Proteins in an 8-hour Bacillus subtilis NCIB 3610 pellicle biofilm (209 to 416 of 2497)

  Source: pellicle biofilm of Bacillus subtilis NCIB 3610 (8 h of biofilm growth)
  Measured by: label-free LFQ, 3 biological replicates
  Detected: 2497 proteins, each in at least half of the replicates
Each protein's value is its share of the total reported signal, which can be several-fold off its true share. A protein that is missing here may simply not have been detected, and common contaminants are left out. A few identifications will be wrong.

  argS (Arginine--tRNA ligase): 0.13%
  ptsH (Phosphocarrier protein HPr): 0.13%
  sufS (Cysteine desulfurase SufS): 0.13%
  rpmA (Large ribosomal subunit protein bL27): 0.13%
  valS (Valine--tRNA ligase): 0.13%
  argF (Ornithine carbamoyltransferase): 0.12%
  ribH (6,7-dimethyl-8-ribityllumazine synthase): 0.12%
  pgl (6-phosphogluconolactonase): 0.12%
  pyrAA (Carbamoyl phosphate synthase pyrimidine-specific small chain): 0.12%
  serS (Serine--tRNA ligase): 0.12%
  iolS (Aldo-keto reductase IolS): 0.12%
  mccB (Cystathionine gamma-lyase): 0.12%
  folD (Bifunctional protein FolD): 0.12%
  nusA (Transcription termination/antitermination protein NusA): 0.12%
  sdhB (Succinate dehydrogenase iron-sulfur subunit): 0.12%
  bioB (Biotin synthase): 0.12%
  divIVA (Septum site-determining protein DivIVA): 0.12%
  pfkA (ATP-dependent 6-phosphofructokinase): 0.12%
  rnjB (Ribonuclease J2): 0.12%
  adk (Adenylate kinase): 0.12%
  hisS (Histidine--tRNA ligase): 0.12%
  alaS (Alanine--tRNA ligase): 0.12%
  carB (Carbamoyl phosphate synthase arginine-specific large chain): 0.11%
  snaA (S-alkylcysteine N-acetyltransferase): 0.11%
  ctc (General stress protein Ctc): 0.11%
  glmS (Glutamine--fructose-6-phosphate aminotransferase [isomerizing]): 0.11%
  infC (Translation initiation factor IF-3): 0.11%
  ahpF (NADH dehydrogenase): 0.11%
  yodC (Putative NAD(P)H nitroreductase YodC): 0.11%
  trpB (Tryptophan synthase beta chain): 0.11%
  prs (Ribose-phosphate pyrophosphokinase): 0.11%
  ilvA (L-threonine dehydratase biosynthetic IlvA): 0.11%
  nadC (Probable nicotinate-nucleotide pyrophosphorylase [carboxylating]): 0.11%
  serC (Phosphoserine aminotransferase): 0.1%
  mbl (Cell shape-determining protein Mbl): 0.1%
  yjoA (Uncharacterized protein YjoA): 0.1%
  fabI (Enoyl-[acyl-carrier-protein] reductase [NADH] FabI): 0.1%
  gltX (Glutamate--tRNA ligase): 0.099%
  wapA (tRNA nuclease WapA): 0.099%
  yjcG (Putative phosphoesterase YjcG): 0.099%
  asnB (Asparagine synthetase [glutamine-hydrolyzing] 1): 0.099%
  sigA (RNA polymerase sigma factor SigA): 0.099%
  lysC (Aspartokinase 2): 0.096%
  hisC (Histidinol-phosphate aminotransferase): 0.096%
  abrB (Transition state regulatory protein AbrB): 0.095%
  nadA (Quinolinate synthase): 0.095%
  fabF (3-oxoacyl-[acyl-carrier-protein] synthase 2): 0.095%
  purM (Phosphoribosylformylglycinamidine cyclo-ligase): 0.095%
  yqjE (Uncharacterized protein YqjE): 0.095%
  yugJ (Probable NADH-dependent butanol dehydrogenase 1): 0.094%
  nusG (Transcription termination/antitermination protein NusG): 0.093%
  yfiY (Probable siderophore-binding lipoprotein YfiY): 0.092%
  argD (Acetylornithine aminotransferase): 0.091%
  rplU (Large ribosomal subunit protein bL21): 0.091%
  rpsO (Small ribosomal subunit protein uS15): 0.089%
  proS (Proline--tRNA ligase): 0.089%
  rplI (Large ribosomal subunit protein bL9): 0.089%
  ychF (Ribosome-binding ATPase YchF): 0.089%
  clpY (ATP-dependent protease ATPase subunit ClpY): 0.088%
  trpE (Anthranilate synthase component 1): 0.088%
  nrdE (Ribonucleoside-diphosphate reductase subunit alpha): 0.088%
  mcpB (Methyl-accepting chemotaxis protein McpB): 0.087%
  opuAA (Glycine betaine transport ATP-binding protein OpuAA): 0.087%
  cysS (Cysteine--tRNA ligase): 0.086%
  ald (Alanine dehydrogenase): 0.086%
  speE (Polyamine aminopropyltransferase): 0.085%
  swrC (Swarming motility protein SwrC): 0.085%
  ccpA (Catabolite control protein A): 0.085%
  accC1 (Biotin carboxylase 1): 0.084%
  ykpA (Uncharacterized ABC transporter ATP-binding protein YkpA): 0.084%
  argH (Argininosuccinate lyase): 0.083%
  dhbC (Isochorismate synthase DhbC): 0.083%
  wprA (Cell wall-associated protease): 0.083%
  yclQ (Petrobactin-binding protein YclQ): 0.081%
  mtnW (2,3-diketo-5-methylthiopentyl-1-phosphate enolase): 0.081%
  dhbB (Isochorismatase): 0.08%
  murC (UDP-N-acetylmuramate--L-alanine ligase): 0.08%
  ytkL (UPF0173 metal-dependent hydrolase YtkL): 0.079%
  yflT (General stress protein 17M): 0.079%
  mcpC (Methyl-accepting chemotaxis protein McpC): 0.079%
  putC (1-pyrroline-5-carboxylate dehydrogenase 2): 0.078%
  rplP (Large ribosomal subunit protein uL16): 0.078%
  pdxT (Pyridoxal 5'-phosphate synthase subunit PdxT): 0.077%
  azoR1 (FMN-dependent NADH:quinone oxidoreductase 1): 0.077%
  citZ (Citrate synthase 2): 0.077%
  htpG (Chaperone protein HtpG): 0.077%
  aroB (3-dehydroquinate synthase): 0.077%
  argJ (Arginine biosynthesis bifunctional protein ArgJ): 0.076%
  yxeB (Iron(3+)-hydroxamate-binding protein YxeB): 0.076%
  purQ (Phosphoribosylformylglycinamidine synthase subunit PurQ): 0.076%
  rpmI (Large ribosomal subunit protein bL35): 0.075%
  rpmE (Large ribosomal subunit protein bL31): 0.075%
  yhdR (Putative aspartate aminotransferase YhdR): 0.074%
  purS (Phosphoribosylformylglycinamidine synthase subunit PurS): 0.073%
  pepT (Peptidase T): 0.073%
  amhX (Amidohydrolase AmhX): 0.073%
  ssuB (Aliphatic sulfonates import ATP-binding protein SsuB): 0.073%
  fabG (3-oxoacyl-[acyl-carrier-protein] reductase FabG): 0.073%
  deoD (Purine nucleoside phosphorylase DeoD-type): 0.072%
  efeM (Iron uptake system component EfeM): 0.072%
  glmM (Phosphoglucosamine mutase): 0.071%
  chdC (Coproheme decarboxylase): 0.071%
  floA (Flotillin-like protein FloA): 0.07%
  rpoE (DNA-directed RNA polymerase subunit delta): 0.07%
  yceH (Uncharacterized protein YceH): 0.07%
  ispG (4-hydroxy-3-methylbut-2-en-1-yl diphosphate synthase (flavodoxin)): 0.07%
  yfhC (Putative NAD(P)H nitroreductase YfhC): 0.069%
  ndk (Nucleoside diphosphate kinase): 0.069%
  tasA (Major biofilm matrix component): 0.069%
  murAA (UDP-N-acetylglucosamine 1-carboxyvinyltransferase 1): 0.069%
  srfAC (Surfactin synthase subunit 3): 0.068%
  yfmS (Putative sensory transducer protein YfmS): 0.068%
  metN (Methionine import ATP-binding protein MetN): 0.068%
  menB (1,4-dihydroxy-2-naphthoyl-CoA synthase): 0.068%
  rocD (Ornithine aminotransferase): 0.068%
  dnaN (Beta sliding clamp): 0.067%
  dapG (Aspartokinase 1): 0.067%
  trpC (Indole-3-glycerol phosphate synthase): 0.067%
  cheV (Chemotaxis protein CheV): 0.067%
  ribBA (Riboflavin biosynthesis protein RibBA): 0.067%
  dhbE (2,3-dihydroxybenzoate-AMP ligase): 0.067%
  lon1 (Lon protease 1): 0.066%
  xpt (Xanthine phosphoribosyltransferase): 0.066%
  gcvH (Glycine cleavage system H protein): 0.066%
  cpfC (Coproporphyrin III ferrochelatase): 0.066%
  mtnE (L-glutamine--4-(methylsulfanyl)-2-oxobutanoate aminotransferase): 0.066%
  pncB (Nicotinate phosphoribosyltransferase): 0.066%
  nadE (NH(3)-dependent NAD(+) synthetase): 0.065%
  nupN (ABC transporter guanosine-binding protein NupN): 0.065%
  ykaA (UPF0111 protein YkaA): 0.065%
  proA (Gamma-glutamyl phosphate reductase): 0.065%
  lysA (Diaminopimelate decarboxylase): 0.065%
  lytC (N-acetylmuramoyl-L-alanine amidase LytC): 0.064%
  yhaA (Putative amidohydrolase YhaA): 0.064%
  rsbW (Serine-protein kinase RsbW): 0.064%
  flgG (Flagellar basal-body rod protein FlgG): 0.064%
  galE (UDP-glucose 4-epimerase): 0.063%
  recA (Protein RecA): 0.063%
  salA (Iron-sulfur cluster carrier protein): 0.063%
  atpF (ATP synthase subunit b): 0.063%
  accB (Biotin carboxyl carrier protein of acetyl-CoA carboxylase): 0.063%
  yheA (UPF0342 protein YheA): 0.063%
  purT (Formate-dependent phosphoribosylglycinamide formyltransferase): 0.062%
  acpP (Acyl carrier protein): 0.062%
  fliG (Flagellar motor switch protein FliG): 0.062%
  hemAT (Heme-based aerotactic transducer HemAT): 0.061%
  atpG (ATP synthase gamma chain): 0.061%
  atpH (ATP synthase subunit delta): 0.061%
  yqaP (Uncharacterized protein YqaP): 0.061%
  cmoI (N-acetyl-S-hydroxy-L-cysteine reductase): 0.061%
  dapX (Probable N-acetyl-LL-diaminopimelate aminotransferase): 0.059%
  gcvT (Aminomethyltransferase): 0.059%
  yoaD (Putative 2-hydroxyacid dehydrogenase YoaD): 0.059%
  yoxD (Uncharacterized oxidoreductase YoxD): 0.059%
  oppD (Oligopeptide transport ATP-binding protein OppD): 0.058%
  ydjE (Uncharacterized sugar kinase YdjE): 0.058%
  gpsA (Glycerol-3-phosphate dehydrogenase [NAD(P)+]): 0.058%
  azoR2 (FMN-dependent NADH:quinone oxidoreductase 2): 0.058%
  hemL (Glutamate-1-semialdehyde 2,1-aminomutase): 0.057%
  dat (D-alanine aminotransferase): 0.057%
  pdxK (Pyridoxine kinase): 0.057%
  yxiD (Toxin YxiD): 0.057%
  argC (N-acetyl-gamma-glutamyl-phosphate reductase): 0.057%
  ilvH (Acetolactate synthase small subunit): 0.057%
  prfB (Peptide chain release factor 2): 0.057%
  trpA (Tryptophan synthase alpha chain): 0.057%
  bacG (NADPH-dependent reductase BacG): 0.057%
  yvcT (Probable 2-ketogluconate reductase): 0.057%
  leuD (3-isopropylmalate dehydratase small subunit): 0.056%
  lytB (Amidase enhancer): 0.055%
  oppF (Oligopeptide transport ATP-binding protein OppF): 0.055%
  pksN (Polyketide synthase PksN): 0.055%
  ypwA (Carboxypeptidase 1): 0.055%
  obg (GTPase Obg): 0.055%
  cheA (Chemotaxis protein CheA): 0.055%
  purF (Amidophosphoribosyltransferase): 0.055%
  dacA (D-alanyl-D-alanine carboxypeptidase DacA): 0.055%
  rpsQ (Small ribosomal subunit protein uS17): 0.055%
  panB (3-methyl-2-oxobutanoate hydroxymethyltransferase): 0.055%
  sunI (Sublancin immunity protein sunI): 0.054%
  gcvPB (Probable glycine dehydrogenase (decarboxylating) subunit 2): 0.054%
  gyrA (DNA gyrase subunit A): 0.054%
  rpsR (Small ribosomal subunit protein bS18): 0.054%
  spoVG (Putative septation protein SpoVG): 0.054%
  mtnN (5'-methylthioadenosine/S-adenosylhomocysteine nucleosidase): 0.053%
  rny (Ribonuclease Y): 0.053%
  glpX (Fructose-1,6-bisphosphatase class 2): 0.053%
  serB (Phosphoserine phosphatase): 0.053%
  yaaK (Nucleoid-associated protein YaaK): 0.053%
  ppsD (Plipastatin synthase subunit D): 0.053%
  pyrE (Orotate phosphoribosyltransferase): 0.052%
  pheS (Phenylalanine--tRNA ligase alpha subunit): 0.052%
  yqgA (Cell wall-binding protein YqgA): 0.051%
  thrB (Homoserine kinase): 0.051%
  tcyA (L-cystine-binding protein TcyA): 0.051%
  murE (UDP-N-acetylmuramoyl-L-alanyl-D-glutamate--2,6-diaminopimelate ligase): 0.051%
  yokG (SPbeta prophage-derived pesticidal crystal protein-like YokG): 0.051%
  ftsA (Cell division protein FtsA): 0.051%
  fabL (Enoyl-[acyl-carrier-protein] reductase [NADPH] FabL): 0.05%
  ffh (Signal recognition particle protein): 0.05%
  yoaC (Putative sugar kinase YoaC): 0.05%
  iolW (scyllo-inositol 2-dehydrogenase (NADP(+)) IolW): 0.05%
  tcyC (L-cystine import ATP-binding protein TcyC): 0.05%
  pksJ (Polyketide synthase PksJ): 0.049%
  ddl (D-alanine--D-alanine ligase): 0.049%
  ywrO (General stress protein 14): 0.049%
  wapI (Immunity protein WapI): 0.049%
  trmFO (Methylenetetrahydrofolate--tRNA-(uracil-5-)-methyltransferase TrmFO): 0.049%